# Sf3b1 – Splicing factor 3B subunit 1, Mus musculus [Q99NB9] (entries 1 to 247 of 495)

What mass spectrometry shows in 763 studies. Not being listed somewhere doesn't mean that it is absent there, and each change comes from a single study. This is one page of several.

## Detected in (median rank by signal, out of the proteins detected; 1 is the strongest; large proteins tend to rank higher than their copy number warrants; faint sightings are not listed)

  E0771 cells; no. 28 of 6000 (1 study)
  embryo head; no. 92 of 7400 (1 study)
  B16-F10 cells; no. 110 of 7400 (1 study)
  colon epithelium (Mus musculus with Citrobacter rodentium); no. 130 of 6300 (1 study)
  LLC cells; no. 120 of 5500 (1 study)
  spermatocytes; no. 140 of 7000 (1 study)
  B16 cells; no. 140 of 5600 (1 study)
  activated B cells; no. 170 of 7800 (2 studies, 120 to 220)
  ML-1 cells; no. 160 of 7000 (1 study)
  lymph node T cells; no. 170 of 7000 (1 study)
  Th2 cells; no. 180 of 7200 (2 studies, 170 to 200)
  B cells; no. 170 of 6000 (3 studies, 120 to 170)
  spleen B cells; no. 170 of 5900 (2 studies, 160 to 170)
  bone marrow pro/pre-B cells; no. 150 of 4200 (1 study)
  naive CD8+ T cells; no. 160 of 4700 (2 studies, 94 to 230)
  muscle satellite cells; no. 120 of 2700 (1 study)
  spermatogonia; no. 190 of 5900 (2 studies, 150 to 220)
  dendritic cells; no. 58 of 560 (1 study)
  MutuDC cells; no. 210 of 6400 (1 study)
  Th17 cells; no. 180 of 4600 (2 studies, 85 to 270)
  fibroblasts; no. 210 of 6400 (2 studies, 190 to 220)
  AML cells; no. 200 of 5600 (1 study)
  alveolar type 2 cells; no. 170 of 3700 (1 study)
  cortical neurons (Mus musculus with West Nile virus); no. 190 of 4800 (1 study)
  spinal cord neural stem cells; no. 210 of 5400 (1 study)
  retinal progenitor cells; no. 200 of 4700 (1 study)
  Ba/F3 cells; no. 200 of 4900 (3 studies, 200 to 260)
  anterior presomitic mesoderm; no. 250 of 7500 (1 study)
  activated splenocytes; no. 210 of 5000 (1 study)
  posterior presomitic mesoderm; no. 260 of 7400 (1 study)
  somites; no. 260 of 7500 (1 study)
  naive CD4+ T cells; no. 190 of 3500 (4 studies, 78 to 230)
  activated CD4+ T cells; no. 220 of 4600 (2 studies, 200 to 240)
  blood progenitor cells; no. 300 of 8300 (1 study)
  dorsal root ganglion macrophages; no. 140 of 1900 (1 study)
  lung fibroblasts; no. 290 of 7100 (1 study)
  cytotoxic T cells; no. 290 of 6600 (5 studies, 240 to 380)
  head; no. 280 of 5800 (1 study)
  gastruloids; no. 260 of 5000 (1 study)
  LM3 cells; no. 280 of 5800 (1 study)
  forebrain; no. 330 of 7600 (1 study)
  induced regulatory T cells; no. 230 of 3800 (1 study)
  inhibitory forebrain neurons; no. 240 of 3800 (1 study)
  kidney medullary cells; no. 260 of 4200 (1 study)
  natural killer cells; no. 270 of 4600 (1 study)
  neocortex; no. 290 of 5100 (1 study)
  lineage-negative bone marrow cells; no. 260 of 4000 (1 study)
  spinal cord stem cell cultures; no. 290 of 4900 (1 study)
  splenic CD4+ T cells; no. 170 of 1700 (1 study)
  T cells; no. 300 of 5100 (4 studies, 140 to 500)
  bone marrow monocytes; no. 270 of 4100 (1 study)
  liver sinusoidal endothelial cells; no. 360 of 6500 (1 study)
  CD4+ T cells; no. 350 of 6100 (9 studies, middle half 210 to 580)
  N9 microglia; no. 360 of 6300 (1 study)
  NSC-34 cells; no. 360 of 6300 (1 study)
  MH22a cells; no. 380 of 6300 (1 study)
  glomeruli; no. 470 of 9700 (1 study)
  iKras PDAC cells; no. 340 of 5100 (1 study)
  preMegE bone marrow progenitors; no. 310 of 4200 (1 study)
  bone marrow inflammatory monocytes; no. 400 of 6700 (1 study)
  hepatoma cells; no. 470 of 8600 (1 study)
  Hepa 1-6 cells; no. 450 of 7800 (1 study)
  ovary; no. 420 of 6900 (2 studies, 360 to 490)
  lung tumor; no. 360 of 5000 (2 studies, 160 to 560)
  Pfa1 cells; no. 340 of 4100 (1 study)
  KP-1 cells; no. 320 of 3600 (1 study)
  preCFU-E bone marrow progenitors; no. 350 of 4400 (1 study)
  blood basophils; no. 330 of 3700 (1 study)
  NIH-3T3 cells; no. 370 of 4600 (8 studies, middle half 300 to 470)
  trachea; no. 200 of 1300 (1 study)
  embryonic stem cells; no. 390 of 4900 (26 studies, middle half 260 to 600)
  T-cell blasts; no. 360 of 4100 (1 study)
  muscle stem cells; no. 430 of 5900 (2 studies, 310 to 540)
  thymus; no. 500 of 7800 (3 studies, 400 to 1300)
  KPK cells; no. 350 of 3700 (1 study)
  MIN6 cells; no. 430 of 5600 (2 studies, 350 to 520)
  neural retina; no. 460 of 6200 (2 studies, 380 to 550)
  colon epithelial cells; no. 410 of 4700 (5 studies, 210 to 480)
  lung adenocarcinoma cells; no. 440 of 5500 (1 study)
  neural progenitor cells; no. 290 of 2400 (3 studies, 230 to 430)
  testis; no. 430 of 5200 (9 studies, middle half 360 to 580)
  liver endothelial cells; no. 380 of 4100 (1 study)
  leukemia stem cells; no. 480 of 6100 (2 studies, 440 to 510)
  Y1 cells; no. 360 of 3400 (1 study)
  mIMCD-3 cells; no. 440 of 5100 (2 studies, 260 to 630)
  CGR8 cells; no. 480 of 6000 (1 study)
  CLU177 cells; no. 400 of 4100 (1 study)
  tail tendon; no. 300 of 2300 (1 study)
  Neuro-2a cells; no. 460 of 5200 (4 studies, 350 to 960)
  CD8+ T cells; no. 520 of 6500 (15 studies, middle half 310 to 620)
  IMG microglial cells; no. 570 of 7700 (2 studies, 500 to 640)
  round spermatids; no. 520 of 6100 (2 studies, 130 to 910)
  pre-B cells; no. 370 of 3000 (2 studies, 190 to 540)
  BV-2 cells; no. 520 of 6000 (5 studies, 270 to 1100)
  ileum; no. 410 of 3800 (2 studies, 370 to 460)
  spleen; no. 540 of 6300 (12 studies, middle half 390 to 770)
  distal colon; no. 520 of 6000 (1 study)
  glomerular endothelial cells; no. 430 of 4000 (1 study)
  Hoxb8-FL cells; no. 350 of 2600 (1 study)
  peritoneal mast cells; no. 470 of 4700 (1 study)
  cortical astrocytes; no. 560 of 6500 (1 study)
  intestinal organoids; no. 470 of 4600 (3 studies, 330 to 620)
  proximal colon; no. 540 of 5900 (1 study)
  cardiac endothelial cells; no. 330 of 2100 (1 study)
  bone marrow neutrophils; no. 430 of 3700 (4 studies, 310 to 620)
  peritoneal exudate cells; no. 490 of 4700 (1 study)
  podocytes; no. 530 of 5500 (2 studies, 510 to 550)
  J774A.1 cells; no. 560 of 5900 (1 study)
  kidney glomerulus; no. 680 of 8800 (1 study)
  pluripotent stem cells; no. 610 of 7000 (1 study)
  MEF cells; no. 530 of 5100 (1 study)
  spinal cord macrophages; no. 680 of 8400 (1 study)
  hematopoietic stem cells; no. 290 of 1500 (3 studies, 220 to 590)
  cortical cultures (Mus musculus with Human alphaherpesvirus 1); no. 480 of 4100 (1 study)
  gastric epithelial cells; no. 500 of 4400 (1 study)
  Hoxb8 progenitor cells; no. 530 of 4800 (1 study)
  primary myoblasts; no. 550 of 5000 (2 studies, 160 to 930)
  cortical cultures; no. 400 of 2700 (2 studies, 330 to 480)
  marginal zone B cells; no. 550 of 4900 (1 study)
  BMA3.1A7 cells; no. 580 of 5500 (1 study)
  splenic marginal zone B cells; no. 550 of 4900 (1 study)
  forebrain excitatory neurons; no. 540 of 4700 (1 study)
  lung neutrophils; no. 500 of 4000 (2 studies, 420 to 590)
  preosteoclasts; no. 600 of 5600 (1 study)
  embryonic cerebral cortex; no. 640 of 6200 (2 studies, 500 to 770)
  cerebral microvessels; no. 390 of 2300 (1 study)
  mesangial cells; no. 480 of 3500 (1 study)
  skin fibroblasts; no. 610 of 5400 (1 study)
  back skin; no. 500 of 3600 (1 study)
  retina; no. 520 of 3800 (14 studies, middle half 350 to 860)
  osteoclasts; no. 500 of 3400 (1 study)
  NCU10K cells; no. 520 of 3600 (1 study)
  alveolar macrophages; no. 540 of 4000 (1 study)
  dentate gyrus granule cell layer; no. 530 of 3700 (1 study)
  back skin dermis; no. 380 of 1900 (1 study)
  colon (Mus musculus with Citrobacter rodentium); no. 600 of 4700 (1 study)
  diaphragm; no. 690 of 6100 (1 study)
  embryonic fibroblasts; no. 610 of 4800 (26 studies, middle half 360 to 820)
  cortical neurons; no. 620 of 4900 (9 studies, middle half 410 to 1000)
  forepaw; no. 520 of 3500 (1 study)
  synovial fluid cells; no. 500 of 3100 (1 study)
  abscess interface (Mus musculus with Staphylococcus aureus); no. 420 of 2200 (1 study)
  femur; no. 700 of 6200 (1 study)
  cortical GFP-negative cells; no. 560 of 3900 (2 studies, 430 to 690)
  cortical projection neurons; no. 340 of 1400 (1 study)
  cortical thymic epithelial cells; no. 500 of 2900 (1 study)
  LSK hematopoietic stem and progenitor cells; no. 360 of 1500 (1 study)
  lung tumor-derived cells; no. 400 of 1800 (1 study)
  RAW264.7 cells; no. 670 of 4900 (5 studies, 200 to 810)
  C2C12 cells; no. 740 of 6100 (2 studies, 630 to 850)
  pancreatic epithelial cells; no. 720 of 5400 (1 study)
  cardiac outflow tract; no. 800 of 6200 (1 study)
  forearm bone; no. 820 of 6400 (1 study)
  neural stem cells; no. 610 of 3600 (4 studies, 370 to 610)
  tenocytes; no. 800 of 6200 (1 study)
  microglia; no. 780 of 5600 (10 studies, middle half 590 to 1200)
  pelvis; no. 810 of 6100 (1 study)
  neuroblastoma tumor; no. 950 of 8200 (2 studies, 510 to 1400)
  mini-oocytes; no. 830 of 6000 (1 study)
  EpH4 cells; no. 460 of 1800 (1 study)
  astrocytes; no. 890 of 6800 (2 studies, 690 to 1100)
  lung endothelial cells; no. 330 of 900 (1 study)
  small cell lung cancer cells; no. 830 of 5700 (1 study)
  thalamus; no. 1000 of 8800 (1 study)
  AML12 cells; no. 710 of 4100 (3 studies, 250 to 820)
  glomerulus; no. 730 of 4200 (5 studies, 550 to 2000)
  blastocyst; no. 740 of 4200 (5 studies, 350 to 1300)
  pancreatic cancer organoids; no. 820 of 5100 (1 study)
  macrophages; no. 850 of 5500 (2 studies, 690 to 1000)
  granulosa cells; no. 650 of 3200 (1 study)
  heart endothelial cells; no. 330 of 820 (1 study)
  reprogrammed hepatocytes; no. 720 of 3800 (1 study)
  bEnd.3 cells; no. 850 of 5300 (2 studies, 320 to 1400)
  intestinal epithelial cells; no. 990 of 7300 (1 study)
  TtT/GF cells; no. 520 of 2000 (1 study)
  calvarial osteoblasts; no. 820 of 4800 (1 study)
  immortalized bone marrow-derived macrophages; no. 790 of 4400 (5 studies, 260 to 1400)
  hematopoietic progenitor cells; no. 970 of 6600 (1 study)
  kidney abscess (Mus musculus with Staphylococcus aureus); no. 550 of 2100 (1 study)
  colon crypt stem cells; no. 490 of 1600 (1 study)
  bone marrow; no. 820 of 4400 (4 studies, 450 to 940)
  CT26 cells; no. 570 of 2100 (1 study)
  cancer-associated fibroblasts; no. 920 of 5500 (1 study)
  spleen T cells; no. 720 of 3300 (1 study)
  J774A.1 cells (Mus musculus with Mycobacterium smegmatis); no. 260 of 430 (1 study)
  immortalized macrophages; no. 740 of 3400 (2 studies, 340 to 1100)
  Hoxb8-derived neutrophils; no. 790 of 3900 (1 study)
  RAW264.7 cells (Mus musculus with Streptococcus suis); no. 670 of 2800 (1 study)
  adipose tissue; no. 1000 of 6500 (1 study)
  colon absorptive progenitor cells; no. 520 of 1600 (1 study)
  cultured microglia; no. 1100 of 7000 (1 study)
  ear dermis; no. 560 of 2000 (1 study)
  jejunum; no. 870 of 4500 (4 studies, 580 to 1800)
  mast cells; no. 1100 of 6600 (1 study)
  pericytes; no. 940 of 5000 (1 study)
  calvaria; no. 930 of 4600 (1 study)
  pancreatic islets; no. 1100 of 5900 (5 studies, 670 to 1100)
  γδT17 cells; no. 1100 of 6100 (1 study)
  bone marrow-derived dendritic cells; no. 760 of 2900 (2 studies, 750 to 780)
  blood myeloid cells; no. 1100 of 6000 (1 study)
  muscle; no. 850 of 3500 (1 study)
  hippocampal slice culture; no. 600 of 1800 (1 study)
  bone marrow-derived macrophages; no. 940 of 4300 (12 studies, middle half 380 to 1300)
  hippocampal neurons; no. 1200 of 7300 (2 studies, 870 to 1600)
  small intestine; no. 1100 of 6000 (2 studies, 740 to 1500)
  MPC3 cells; no. 740 of 2500 (1 study)
  lung; no. 1100 of 5400 (20 studies, middle half 900 to 1400)
  Pfa1 embryonic fibroblasts; no. 640 of 1900 (1 study)
  embryo; no. 1100 of 5400 (2 studies, 270 to 1900)
  mammary tumor cells; no. 780 of 2800 (2 studies, 600 to 950)
  cecum; no. 960 of 4200 (1 study)
  mixed forebrain culture; no. 870 of 3300 (1 study)
  C2C12 myotubes; no. 1100 of 5400 (2 studies, 1000 to 1200)
  RIL-175 cells; no. 660 of 1900 (1 study)
  large intestine; no. 1300 of 7300 (1 study)
  splenic red pulp macrophages; no. 1200 of 6400 (1 study)
  hepatocellular carcinoma tumor; no. 510 of 1100 (1 study)
  fetal liver HSPCs; no. 950 of 3800 (1 study)
  stomach; no. 1400 of 7700 (3 studies, 1200 to 2400)
  colon enterocytes; no. 600 of 1500 (1 study)
  dorsal root ganglion; no. 1400 of 7900 (3 studies, 540 to 1800)
  hippocampal CA pyramidal cell layer; no. 960 of 3800 (1 study)
  kidney; no. 1100 of 5200 (21 studies, middle half 1000 to 1700)
  paw skin; no. 1300 of 6900 (2 studies, 1300 to 1400)
  lymph node fibroblastic reticular cells; no. 840 of 2800 (1 study)
  hepatocytes; no. 1200 of 5300 (4 studies, 460 to 1800)
  brain endothelial cells; no. 990 of 3700 (6 studies, 380 to 1400)
  skeletal muscle endothelial cells; no. 460 of 810 (1 study)
  primary neurons; no. 1600 of 9200 (1 study)
  pancreatic cancer cells; no. 1400 of 7100 (1 study)
  prefrontal cortex; no. 1200 of 5600 (4 studies, 540 to 1500)
  colon; no. 970 of 3400 (11 studies, middle half 860 to 1100)
  small intestine epithelium; no. 1100 of 4200 (2 studies, 700 to 1500)
  rod photoreceptors; no. 550 of 1100 (1 study)
  activated T cells; no. 810 of 2300 (1 study)
  intestinal crypt (Paneth cell-enriched); no. 540 of 1000 (1 study)
  bone marrow stromal cells; no. 490 of 800 (1 study)
  Paneth cells (Mus musculus with Salmonella enterica); no. 1200 of 4600 (1 study)
  peritoneal macrophages; no. 1400 of 6800 (1 study)
  lens; no. 970 of 3100 (2 studies, 870 to 1100)
  intestine; no. 1400 of 6000 (4 studies, 520 to 2000)
  Paneth cells; no. 1200 of 4600 (1 study)
  liver; no. 1300 of 5100 (79 studies, middle half 960 to 1700)
  brain; no. 1300 of 5400 (39 studies, middle half 1000 to 2000)
  kidney tubules; no. 1400 of 6100 (2 studies, 930 to 1800)
  Hoxb8-derived macrophages; no. 1200 of 4300 (1 study)
  submandibular gland; no. 1100 of 3900 (1 study)